== Fecal anionic metabolites in germ-free C57BL/6 mice colonized with Bacteroides acidifaciens compared with germ-free mice ==

Germ-free C57BL/6 mice were colonized by gavage with Bacteroides acidifaciens, a glycan-fermenting gut anaerobe, and compared with mice that stayed germ-free. Freeze-dried feces were analysed by capillary electrophoresis time-of-flight mass spectrometry, in a panel covering mainly carboxylic acids and related anions, including sugar phosphates.

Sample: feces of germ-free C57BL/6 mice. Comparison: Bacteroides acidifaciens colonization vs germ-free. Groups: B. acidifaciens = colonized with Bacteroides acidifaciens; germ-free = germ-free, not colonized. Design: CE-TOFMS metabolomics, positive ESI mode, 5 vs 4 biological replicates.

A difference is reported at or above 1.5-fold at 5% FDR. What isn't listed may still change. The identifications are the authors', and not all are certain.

Of 64 compounds tested, 8 were higher and 5 lower in “B. acidifaciens” than in “germ-free”.

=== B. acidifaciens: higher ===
Succinic acid: 14-fold, 5/5 agree; Fumaric acid: 7.8-fold, 5/5 agree; Malic acid: 5.2-fold, 5/5 agree; 3-(2-Hydroxyphenyl)propanoic acid: 2.5-fold, 5/5 agree; Itaconic acid: 1.9-fold, 5/5 agree.

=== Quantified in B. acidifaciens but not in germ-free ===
Cholic acid: 4/5 replicates; Glucose 6-phosphate: 5/5 replicates; Gentisic acid: 5/5 replicates.

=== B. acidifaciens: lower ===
S-Sulfocysteine: 12-fold, 5/5 agree; 2-Oxoisovaleric acid: 8.6-fold, 3/3 agree; Lactic acid: 6.5-fold, 5/5 agree; 2-Oxoadipic acid: 6.1-fold, 4/4 agree; Glucaric acid: 2.1-fold, 5/5 agree.

The largest increases are in succinic, fumaric and malic acids, the reductive branch of the citric acid cycle that Bacteroides use to make succinate. Cholic acid appears only with colonization, consistent with bacterial deconjugation of bile acids, while lactic acid falls.